Title: ZMO0610, Flagellar basal-body rod protein FlgF, Zymomonas mobilis

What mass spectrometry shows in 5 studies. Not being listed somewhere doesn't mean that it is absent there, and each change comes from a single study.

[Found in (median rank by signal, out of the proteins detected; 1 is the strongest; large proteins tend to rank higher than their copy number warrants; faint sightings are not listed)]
- cultured cells — #950 of 1500 (4 studies, 310 to 1100)

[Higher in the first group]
- minimal vs rich medium, anaerobic, growth phase, in Zymomonas mobilis ZM4 cells grown in minimal medium with glucose vs Zymomonas mobilis ZM4 cells grown in rich medium with glucose: 2.2× (n=3)
- 0.3 M ethanol vs untreated minimal medium, in Zymomonas mobilis ZM4 cultures grown anaerobically: 1.6× (n=3)

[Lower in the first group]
- oxygen exposure for 120 min vs anaerobic time zero, in Zymomonas mobilis ZM4 cultures in minimal glucose medium: 1.7× (n=3)
- cellobiose-adapted growth vs glucose growth, in cell pellets of Zymomonas mobilis ZM4 expressing Caulobacter crescentus glycosyl hydrolase GH3: 1.8× (n=3)
- sucrose-adapted growth vs glucose growth, in cell pellets of Zymomonas mobilis ZM4 expressing Caulobacter crescentus glycosyl hydrolase GH3: 1.7× (n=3)
- cellobiose-adapted growth vs glucose growth, in extracellular fraction (culture supernatant) of Zymomonas mobilis ZM4 expressing Caulobacter crescentus glycosyl hydrolase GH3: 2.4× (n=3)
- ammonium-limited shift to N2 fixation (1 h) vs ammonium-replete control at 1 h, in anaerobic minimal-medium cultures of Zymomonas mobilis ZM4 grown on glucose: 1.5× (n=2)
- 100% hydrolysate vs minimal medium, in Zymomonas mobilis ZM4 cultures grown anaerobically: 2.6× (n=3)
- 0.15 M isobutanol vs untreated minimal medium, in Zymomonas mobilis ZM4 cultures grown anaerobically: 3.2× (n=4)